# FA 22:6;O

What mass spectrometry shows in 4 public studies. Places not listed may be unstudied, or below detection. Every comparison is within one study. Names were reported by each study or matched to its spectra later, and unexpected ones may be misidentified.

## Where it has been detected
• epididymal adipose tissue (Mus musculus); 1 study
• liver (Mus musculus); 1 study
• skeletal muscle (Mus musculus); 1 study
• lung airways (Mus musculus); 1 study
• blood serum (Rattus norvegicus); 1 study

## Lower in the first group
• microdissected lung airways of adult male BALB/c mice | house dust mite sensitization vs saline, filtered air | 2.3× (n=8)